Title: Negative-mode metabolite changes in human packed red blood cells after 42 versus 1 day of cold storage

Units of leukocyte-depleted packed red blood cells from healthy adult donors were stored at 1–6 °C in ACD-A anticoagulant and AS-3 additive, and sampled at day 1 and at day 42, the end of their permitted shelf life. Each donor contributes to both time points. The comparison captures the metabolic side of the red cell storage lesion.

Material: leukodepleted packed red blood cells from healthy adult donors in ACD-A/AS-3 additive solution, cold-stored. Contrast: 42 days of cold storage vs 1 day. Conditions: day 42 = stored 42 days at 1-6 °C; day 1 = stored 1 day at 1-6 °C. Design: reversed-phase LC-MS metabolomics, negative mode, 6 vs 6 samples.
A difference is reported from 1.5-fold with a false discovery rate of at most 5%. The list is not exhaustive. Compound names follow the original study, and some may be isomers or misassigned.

Of 72 compounds tested, 17 were higher and 14 lower in “day 42” than in “day 1”.

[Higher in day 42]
name,fold_change,same_direction_in
cIMP,41-fold,6/6
Cysteine,8.4-fold,6/6
Cytidine,5.6-fold,6/6
Indolepyruvic acid,4.2-fold,5/6
Lactic acid,3.8-fold,6/6
N-Acetylneuraminic acid,2.7-fold,6/6
N-Succinyl-glutamate 5-semialdehyde,2.5-fold,6/6
Fumaric acid,2.5-fold,6/6
IMP,2.4-fold,6/6
Malic acid,2.2-fold,6/6
Heptanoic acid,2.1-fold,6/6
2-Hydroxyglutaric acid or Citramalic acid,2-fold,6/6
Arabitol,1.9-fold,6/6
3-Methyleneoxindole,1.8-fold,6/6
Caprylic acid,1.6-fold,6/6

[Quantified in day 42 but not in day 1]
metabolite,replicates_detected
Pyridoxamine 5'-phosphate,6/6
Glycerol 3-phosphate,6/6

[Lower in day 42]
metabolite,fold_change,same_direction_in
"1,3-Bisphosphoglyceric acid",50-fold,6/6
ATP,11-fold,6/6
Phosphoenolpyruvic acid,4.6-fold,6/6
NADP+,3.5-fold,6/6
2-Oxoadipic acid,3.3-fold,6/6
6-Phosphogluconic acid,3-fold,6/6
Inosine,2.9-fold,6/6
"Fructose 1,6-bisphosphate",2.7-fold,6/6
Glucose,2.6-fold,6/6
Uric acid,2.5-fold,6/6
2-Phosphoglyceric acid or 3-Phosphoglyceric acid,2.4-fold,6/6
Ribose,2.3-fold,6/6
ADP,1.8-fold,6/6
Citric acid,1.5-fold,6/6

ATP falls about 11-fold and the bisphosphoglycerate feature, most likely 2,3-bisphosphoglycerate, about 50-fold, while lactate rises nearly four-fold as glucose is consumed. Inosine and urate decline while IMP and cIMP accumulate. The changes build up gradually across the weekly samples rather than appearing at one step.